## I79_003466 Small ribosomal subunit protein uS13 in Cricetulus griseus

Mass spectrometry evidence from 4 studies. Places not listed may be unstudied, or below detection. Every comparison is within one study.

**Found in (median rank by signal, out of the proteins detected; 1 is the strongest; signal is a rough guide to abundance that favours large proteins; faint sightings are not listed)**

CHO-K1GS cells  no. 140 of 4700 (1 study)
CHO-K1 cells  no. 1200 of 4400 (3 studies, 63 to 1500)

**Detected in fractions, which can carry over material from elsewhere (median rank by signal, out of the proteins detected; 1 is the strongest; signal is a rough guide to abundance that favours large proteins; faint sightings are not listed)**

CHO cells, subcellular fractions pooled  no. 130 of 4600 (1 study)